# Felis catus FN3KRP, protein-ribulosamine 3-kinase

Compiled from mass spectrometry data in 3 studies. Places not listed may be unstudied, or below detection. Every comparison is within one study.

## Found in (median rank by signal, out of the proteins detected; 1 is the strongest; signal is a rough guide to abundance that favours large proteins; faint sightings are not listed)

- brain  no. 560 of 1300 (1 study)
- oocytes  no. 1700 of 3200 (1 study)
- renal medulla  no. 1600 of 2400 (1 study)